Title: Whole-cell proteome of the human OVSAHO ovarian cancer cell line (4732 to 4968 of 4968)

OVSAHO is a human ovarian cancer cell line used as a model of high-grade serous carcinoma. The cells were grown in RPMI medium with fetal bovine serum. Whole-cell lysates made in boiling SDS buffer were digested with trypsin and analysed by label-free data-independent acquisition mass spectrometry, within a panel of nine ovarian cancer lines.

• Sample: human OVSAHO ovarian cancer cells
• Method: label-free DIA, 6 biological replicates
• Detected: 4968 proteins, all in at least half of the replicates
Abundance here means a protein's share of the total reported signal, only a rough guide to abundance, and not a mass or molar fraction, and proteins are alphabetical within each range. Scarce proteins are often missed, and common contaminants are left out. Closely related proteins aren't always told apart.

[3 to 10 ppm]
{"Gene name": "ABL2", "Description": "Tyrosine-protein kinase ABL2"}
{"Gene name": "ADGRE5", "Description": "Adhesion G protein-coupled receptor E5"}
{"Gene name": "ANO10", "Description": "Anoctamin-10"}
{"Gene name": "APOBEC3F", "Description": "DNA dC->dU-editing enzyme APOBEC-3F"}
{"Gene name": "ASF1A", "Description": "Histone chaperone ASF1A"}
{"Gene name": "BICD1", "Description": "Protein bicaudal D homolog 1"}
{"Gene name": "BLTP3A", "Description": "Bridge-like lipid transfer protein family member 3A"}
{"Gene name": "BRD7", "Description": "Bromodomain-containing protein 7"}
{"Gene name": "CASP1", "Description": "Caspase-1"}
{"Gene name": "CBX2", "Description": "Chromobox protein homolog 2"}
{"Gene name": "CGREF1", "Description": "Cell growth regulator with EF hand domain protein 1"}
{"Gene name": "CHAF1B", "Description": "Chromatin assembly factor 1 subunit B"}
{"Gene name": "CIP2A", "Description": "Protein CIP2A"}
{"Gene name": "CIZ1", "Description": "Cip1-interacting zinc finger protein"}
{"Gene name": "CLASRP", "Description": "CLK4-associating serine/arginine rich protein"}
{"Gene name": "CNNM4", "Description": "Metal transporter CNNM4"}
{"Gene name": "CNOT11", "Description": "CCR4-NOT transcription complex subunit 11"}
{"Gene name": "COMMD8", "Description": "COMM domain-containing protein 8"}
{"Gene name": "CWC27", "Description": "Spliceosome-associated protein CWC27 homolog"}
{"Gene name": "CXorf38", "Description": "Uncharacterized protein CXorf38"}
{"Gene name": "DCP1A", "Description": "mRNA-decapping enzyme 1A"}
{"Gene name": "DDX51", "Description": "ATP-dependent RNA helicase DDX51"}
{"Gene name": "DTL", "Description": "Denticleless protein homolog"}
{"Gene name": "FAM120B", "Description": "Constitutive coactivator of peroxisome proliferator-activated receptor gamma"}
{"Gene name": "GID8", "Description": "Glucose-induced degradation protein 8 homolog"}
{"Gene name": "GRB7", "Description": "Growth factor receptor-bound protein 7"}
{"Gene name": "GTSF1", "Description": "Gametocyte-specific factor 1"}
{"Gene name": "HACL1", "Description": "2-hydroxyacyl-CoA lyase 1"}
{"Gene name": "HTRA1", "Description": "Serine protease HTRA1"}
{"Gene name": "IMUP", "Description": "Immortalization up-regulated protein"}
{"Gene name": "INTS2", "Description": "Integrator complex subunit 2"}
{"Gene name": "LPCAT4", "Description": "Lysophospholipid acyltransferase LPCAT4"}
{"Gene name": "LPIN3", "Description": "Phosphatidate phosphatase LPIN3"}
{"Gene name": "MACO1", "Description": "Macoilin"}
{"Gene name": "MAP3K7", "Description": "Mitogen-activated protein kinase kinase kinase 7"}
{"Gene name": "MARS2", "Description": "Methionine--tRNA ligase, mitochondrial"}
{"Gene name": "MED27", "Description": "Mediator of RNA polymerase II transcription subunit 27"}
{"Gene name": "MICOS13", "Description": "MICOS complex subunit MIC13"}
{"Gene name": "MRPL30", "Description": "Large ribosomal subunit protein uL30m"}
{"Gene name": "MYO1E", "Description": "Unconventional myosin-Ie"}
{"Gene name": "NFATC2IP", "Description": "NFATC2-interacting protein"}
{"Gene name": "NME6", "Description": "Nucleoside diphosphate kinase 6"}
{"Gene name": "OGFOD3", "Description": "2-oxoglutarate and iron-dependent oxygenase domain-containing protein 3"}
{"Gene name": "PHF10", "Description": "PHD finger protein 10"}
{"Gene name": "PKP4", "Description": "Plakophilin-4"}
{"Gene name": "PNPLA4", "Description": "Patatin-like phospholipase domain-containing protein 4"}
{"Gene name": "PPP1R9A", "Description": "Neurabin-1"}
{"Gene name": "PPP2R5C", "Description": "Serine/threonine-protein phosphatase 2A 56 kDa regulatory subunit gamma isoform"}
{"Gene name": "PSRC1", "Description": "Proline/serine-rich coiled-coil protein 1"}
{"Gene name": "PTCD1", "Description": "Pentatricopeptide repeat-containing protein 1, mitochondrial"}
{"Gene name": "RIOK2", "Description": "Serine/threonine-protein kinase RIO2"}
{"Gene name": "RSBN1", "Description": "Lysine-specific demethylase 9"}
{"Gene name": "SARM1", "Description": "NAD(+) hydrolase SARM1"}
{"Gene name": "SCO2", "Description": "Protein SCO2 homolog, mitochondrial"}
{"Gene name": "SDCBP", "Description": "Syntenin-1"}
{"Gene name": "SETD7", "Description": "Histone-lysine N-methyltransferase SETD7"}
{"Gene name": "SLC1A4", "Description": "Neutral amino acid transporter A"}
{"Gene name": "SNIP1", "Description": "Smad nuclear-interacting protein 1"}
{"Gene name": "STAT5B", "Description": "Signal transducer and activator of transcription 5B"}
{"Gene name": "TAF5", "Description": "Transcription initiation factor TFIID subunit 5"}
{"Gene name": "TAMM41", "Description": "Phosphatidate cytidylyltransferase, mitochondrial"}
{"Gene name": "TBC1D17", "Description": "TBC1 domain family member 17"}
{"Gene name": "THAP11", "Description": "THAP domain-containing protein 11"}
{"Gene name": "THEM4", "Description": "Acyl-coenzyme A thioesterase THEM4"}
{"Gene name": "THOC7", "Description": "THO complex subunit 7"}
{"Gene name": "TMED3", "Description": "Transmembrane emp24 domain-containing protein 3"}
{"Gene name": "TP53", "Description": "Cellular tumor antigen p53"}
{"Gene name": "TPBG", "Description": "Trophoblast glycoprotein"}
{"Gene name": "TRAPPC11", "Description": "Trafficking protein particle complex subunit 11"}
{"Gene name": "TSPO", "Description": "Translocator protein"}
{"Gene name": "TTK", "Description": "Dual specificity protein kinase TTK"}
{"Gene name": "UBE2J1", "Description": "Ubiquitin-conjugating enzyme E2 J1"}
{"Gene name": "UVRAG", "Description": "UV radiation resistance-associated gene protein"}
{"Gene name": "VRK2", "Description": "Serine/threonine-protein kinase VRK2"}
{"Gene name": "WWC1", "Description": "Protein KIBRA"}
{"Gene name": "WWTR1", "Description": "WW domain-containing transcription regulator protein 1"}
{"Gene name": "ZNF787", "Description": "Zinc finger protein 787"}

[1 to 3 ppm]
{"Symbol": "ABCC5", "Description": "ATP-binding cassette sub-family C member 5"}
{"Symbol": "ACADS", "Description": "Short-chain specific acyl-CoA dehydrogenase, mitochondrial"}
{"Symbol": "AP4M1", "Description": "AP-4 complex subunit mu-1"}
{"Symbol": "ARHGEF11", "Description": "Rho guanine nucleotide exchange factor 11"}
{"Symbol": "ARSB", "Description": "Arylsulfatase B"}
{"Symbol": "BAG4", "Description": "BAG family molecular chaperone regulator 4"}
{"Symbol": "BCL10", "Description": "B-cell lymphoma/leukemia 10"}
{"Symbol": "BUD13", "Description": "BUD13 homolog"}
{"Symbol": "C17orf75", "Description": "Protein Njmu-R1"}
{"Symbol": "CASKIN2", "Description": "Caskin-2"}
{"Symbol": "CCDC59", "Description": "Thyroid transcription factor 1-associated protein 26"}
{"Symbol": "CCDC86", "Description": "Coiled-coil domain-containing protein 86"}
{"Symbol": "CDK12", "Description": "Cyclin-dependent kinase 12"}
{"Symbol": "CDK13", "Description": "Cyclin-dependent kinase 13"}
{"Symbol": "CEP250", "Description": "Centrosome-associated protein CEP250"}
{"Symbol": "CHEK1", "Description": "Serine/threonine-protein kinase Chk1"}
{"Symbol": "CHTF18", "Description": "Chromosome transmission fidelity protein 18 homolog"}
{"Symbol": "CIB1", "Description": "Calcium and integrin-binding protein 1"}
{"Symbol": "CKAP2", "Description": "Cytoskeleton-associated protein 2"}
{"Symbol": "CLIP2", "Description": "CAP-Gly domain-containing linker protein 2"}
{"Symbol": "CNST", "Description": "Consortin"}
{"Symbol": "COBLL1", "Description": "Cordon-bleu protein-like 1"}
{"Symbol": "CTDSPL2", "Description": "CTD small phosphatase-like protein 2"}
{"Symbol": "DDR1", "Description": "Epithelial discoidin domain-containing receptor 1"}
{"Symbol": "DFFB", "Description": "DNA fragmentation factor subunit beta"}
{"Symbol": "DHX34", "Description": "Probable ATP-dependent RNA helicase DHX34"}
{"Symbol": "DNAH8", "Description": "Dynein axonemal heavy chain 8"}
{"Symbol": "DYNC2H1", "Description": "Cytoplasmic dynein 2 heavy chain 1"}
{"Symbol": "ERBIN", "Description": "Erbin"}
{"Symbol": "ESPL1", "Description": "Separin"}
{"Symbol": "ESS2", "Description": "Splicing factor ESS-2 homolog"}
{"Symbol": "FANCD2", "Description": "Fanconi anemia group D2 protein"}
{"Symbol": "GINS1", "Description": "DNA replication complex GINS protein PSF1"}
{"Symbol": "GPATCH8", "Description": "G patch domain-containing protein 8"}
{"Symbol": "GTF2E1", "Description": "General transcription factor IIE subunit 1"}
{"Symbol": "HAUS2", "Description": "HAUS augmin-like complex subunit 2"}
{"Symbol": "HECTD3", "Description": "E3 ubiquitin-protein ligase HECTD3"}
{"Symbol": "HELZ2", "Description": "3'-5' exoribonuclease HELZ2"}
{"Symbol": "HERC2", "Description": "E3 ubiquitin-protein ligase HERC2"}
{"Symbol": "HERC5", "Description": "E3 ISG15--protein ligase HERC5"}
{"Symbol": "IFNGR1", "Description": "Interferon gamma receptor 1"}
{"Symbol": "INCENP", "Description": "Inner centromere protein"}
{"Symbol": "INTS14", "Description": "Integrator complex subunit 14"}
{"Symbol": "IPO13", "Description": "Importin-13"}
{"Symbol": "IQGAP3", "Description": "Ras GTPase-activating-like protein IQGAP3"}
{"Symbol": "JUN", "Description": "Transcription factor Jun"}
{"Symbol": "KANK1", "Description": "KN motif and ankyrin repeat domain-containing protein 1"}
{"Symbol": "KAT7", "Description": "Histone acetyltransferase KAT7"}
{"Symbol": "KAT8", "Description": "Histone acetyltransferase KAT8"}
{"Symbol": "KCMF1", "Description": "E3 ubiquitin-protein ligase KCMF1"}
{"Symbol": "KLHL22", "Description": "Kelch-like protein 22"}
{"Symbol": "L3HYPDH", "Description": "Trans-3-hydroxy-L-proline dehydratase"}
{"Symbol": "LBH", "Description": "Protein LBH"}
{"Symbol": "LRP10", "Description": "Low-density lipoprotein receptor-related protein 10"}
{"Symbol": "MAEA", "Description": "E3 ubiquitin-protein transferase MAEA"}
{"Symbol": "MANBA", "Description": "Beta-mannosidase"}
{"Symbol": "MAPK9", "Description": "Mitogen-activated protein kinase 9"}
{"Symbol": "MARK3", "Description": "MAP/microtubule affinity-regulating kinase 3"}
{"Symbol": "MED21", "Description": "Mediator of RNA polymerase II transcription subunit 21"}
{"Symbol": "MELK", "Description": "Maternal embryonic leucine zipper kinase"}
{"Symbol": "METTL16", "Description": "RNA N(6)-adenosine-methyltransferase METTL16"}
{"Symbol": "MIDEAS", "Description": "Mitotic deacetylase-associated SANT domain protein"}
{"Symbol": "MMAA", "Description": "Methylmalonic aciduria type A protein, mitochondrial"}
{"Symbol": "MOSPD2", "Description": "Motile sperm domain-containing protein 2"}
{"Symbol": "MSRA", "Description": "Mitochondrial peptide methionine sulfoxide reductase"}
{"Symbol": "MYO10", "Description": "Unconventional myosin-X"}
{"Symbol": "NCOR1", "Description": "Nuclear receptor corepressor 1"}
{"Symbol": "NEDD4", "Description": "E3 ubiquitin-protein ligase NEDD4"}
{"Symbol": "NFKBIE", "Description": "NF-kappa-B inhibitor epsilon"}
{"Symbol": "NXT2", "Description": "NTF2-related export protein 2"}
{"Symbol": "OBSL1", "Description": "Obscurin-like protein 1"}
{"Symbol": "OSBPL1A", "Description": "Oxysterol-binding protein-related protein 1"}
{"Symbol": "P3H3", "Description": "Prolyl 3-hydroxylase 3"}
{"Symbol": "PANK2", "Description": "Pantothenate kinase 2, mitochondrial"}
{"Symbol": "PARP10", "Description": "Protein mono-ADP-ribosyltransferase PARP10"}
{"Symbol": "PHLDA3", "Description": "Pleckstrin homology-like domain family A member 3"}
{"Symbol": "PIAS1", "Description": "E3 SUMO-protein ligase PIAS1"}
{"Symbol": "PIP4P1", "Description": "Type 1 phosphatidylinositol 4,5-bisphosphate 4-phosphatase"}
{"Symbol": "POM121", "Description": "Nuclear envelope pore membrane protein POM 121"}
{"Symbol": "PPP1R21", "Description": "Protein phosphatase 1 regulatory subunit 21"}
{"Symbol": "PRMT7", "Description": "Protein arginine N-methyltransferase 7"}
{"Symbol": "PRORP", "Description": "Mitochondrial ribonuclease P catalytic subunit"}
{"Symbol": "PTPN13", "Description": "Tyrosine-protein phosphatase non-receptor type 13"}
{"Symbol": "PTX3", "Description": "Pentraxin-related protein PTX3"}
{"Symbol": "RAB11FIP1", "Description": "Rab11 family-interacting protein 1"}
{"Symbol": "RAB11FIP5", "Description": "Rab11 family-interacting protein 5"}
{"Symbol": "RAD51AP1", "Description": "RAD51-associated protein 1"}
{"Symbol": "RANBP10", "Description": "Ran-binding protein 10"}
{"Symbol": "RANGRF", "Description": "Ran guanine nucleotide release factor"}
{"Symbol": "RBM19", "Description": "Probable RNA-binding protein 19"}
{"Symbol": "RELCH", "Description": "RAB11-binding protein RELCH"}
{"Symbol": "RILPL1", "Description": "RILP-like protein 1"}
{"Symbol": "RIMOC1", "Description": "RAB7A-interacting MON1-CCZ1 complex subunit 1"}
{"Symbol": "RRN3", "Description": "RNA polymerase I-specific transcription initiation factor RRN3"}
{"Symbol": "RRP36", "Description": "Ribosomal RNA processing protein 36 homolog"}
{"Symbol": "RSPRY1", "Description": "RING finger and SPRY domain-containing protein 1"}
{"Symbol": "RSRC2", "Description": "Arginine/serine-rich coiled-coil protein 2"}
{"Symbol": "SERF2", "Description": "Small EDRK-rich factor 2"}
{"Symbol": "SHKBP1", "Description": "SH3KBP1-binding protein 1"}
{"Symbol": "SLC15A4", "Description": "Solute carrier family 15 member 4"}
{"Symbol": "SLC38A10", "Description": "Solute carrier family 38 member 10"}
{"Symbol": "SMAD3", "Description": "Mothers against decapentaplegic homolog 3"}
{"Symbol": "SMG7", "Description": "Nonsense-mediated mRNA decay factor SMG7"}
{"Symbol": "SOX17", "Description": "Transcription factor SOX-17"}
{"Symbol": "SPAG5", "Description": "Sperm-associated antigen 5"}
{"Symbol": "SPAST", "Description": "Spastin"}
{"Symbol": "SRGAP1", "Description": "SLIT-ROBO Rho GTPase-activating protein 1"}
{"Symbol": "SSNA1", "Description": "Microtubule nucleation factor SSNA1"}
{"Symbol": "STEEP1", "Description": "STING ER exit protein"}
{"Symbol": "SUFU", "Description": "Suppressor of fused homolog"}
{"Symbol": "SYNRG", "Description": "Synergin gamma"}
{"Symbol": "TACC1", "Description": "Transforming acidic coiled-coil-containing protein 1"}
{"Symbol": "TBC1D10A", "Description": "TBC1 domain family member 10A"}
{"Symbol": "TCEAL3", "Description": "Transcription elongation factor A protein-like 3"}
{"Symbol": "TERF2", "Description": "Telomeric repeat-binding factor 2"}
{"Symbol": "THADA", "Description": "tRNA (32-2'-O)-methyltransferase regulator THADA"}
{"Symbol": "TMCC3", "Description": "Transmembrane and coiled-coil domain protein 3"}
{"Symbol": "TONSL", "Description": "Tonsoku-like protein"}
{"Symbol": "TPCN1", "Description": "Two pore channel protein 1"}
{"Symbol": "TRAPPC9", "Description": "Trafficking protein particle complex subunit 9"}
{"Symbol": "TRIM2", "Description": "Tripartite motif-containing protein 2"}
{"Symbol": "TSC2", "Description": "Tuberin"}
{"Symbol": "TSPAN14", "Description": "Tetraspanin-14"}
{"Symbol": "TTC27", "Description": "Tetratricopeptide repeat protein 27"}
{"Symbol": "TTC28", "Description": "Tetratricopeptide repeat protein 28"}
{"Symbol": "TTC5", "Description": "Tetratricopeptide repeat protein 5"}
{"Symbol": "TTF2", "Description": "Transcription termination factor 2"}
{"Symbol": "UBIAD1", "Description": "UbiA prenyltransferase domain-containing protein 1"}
{"Symbol": "UBR2", "Description": "E3 ubiquitin-protein ligase UBR2"}
{"Symbol": "USP34", "Description": "Ubiquitin carboxyl-terminal hydrolase 34"}
{"Symbol": "WDR41", "Description": "WD repeat-containing protein 41"}
{"Symbol": "WDR62", "Description": "WD repeat-containing protein 62"}
{"Symbol": "WDR89", "Description": "WD repeat-containing protein 89"}
{"Symbol": "ZBTB21", "Description": "Zinc finger and BTB domain-containing protein 21"}
{"Symbol": "ZFAND1", "Description": "AN1-type zinc finger protein 1"}
{"Symbol": "ZNF800", "Description": "Zinc finger protein 800"}
{"Symbol": "ZNF830", "Description": "Zinc finger protein 830"}
{"Symbol": "ZNFX1", "Description": "NFX1-type zinc finger-containing protein 1"}
{"Symbol": "ZWILCH", "Description": "Protein zwilch homolog"}
{"Symbol": "ZZEF1", "Description": "Zinc finger ZZ-type and EF-hand domain-containing protein 1"}

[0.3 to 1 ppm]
{"Gene": "ARNT", "Protein name": "Aryl hydrocarbon receptor nuclear translocator"}
{"Gene": "ATF7IP", "Protein name": "Activating transcription factor 7-interacting protein 1"}
{"Gene": "BUB1B", "Protein name": "Mitotic checkpoint serine/threonine-protein kinase BUB1 beta"}
{"Gene": "C19orf47", "Protein name": "Uncharacterized protein C19orf47"}
{"Gene": "CDK11A", "Protein name": "Cyclin-dependent kinase 11A"}
{"Gene": "CRTC3", "Protein name": "CREB-regulated transcription coactivator 3"}
{"Gene": "DYNC2LI1", "Protein name": "Cytoplasmic dynein 2 light intermediate chain 1"}
{"Gene": "FAM210B", "Protein name": "Protein FAM210B, mitochondrial"}
{"Gene": "GON7", "Protein name": "EKC/KEOPS complex subunit GON7"}
{"Gene": "LUC7L", "Protein name": "Putative RNA-binding protein Luc7-like 1"}
{"Gene": "MTARC1", "Protein name": "Mitochondrial amidoxime-reducing component 1"}
{"Gene": "NDFIP1", "Protein name": "NEDD4 family-interacting protein 1"}
{"Gene": "NOS1AP", "Protein name": "Carboxyl-terminal PDZ ligand of neuronal nitric oxide synthase protein"}
{"Gene": "PLCB1", "Protein name": "1-phosphatidylinositol 4,5-bisphosphate phosphodiesterase beta-1"}
{"Gene": "PSEN1", "Protein name": "Presenilin-1"}
{"Gene": "RASSF7", "Protein name": "Ras association domain-containing protein 7"}
{"Gene": "SAP18", "Protein name": "Histone deacetylase complex subunit SAP18"}
{"Gene": "TAOK1", "Protein name": "Serine/threonine-protein kinase TAO1"}
{"Gene": "UBAP1", "Protein name": "Ubiquitin-associated protein 1"}
{"Gene": "ZNF281", "Protein name": "Zinc finger protein 281"}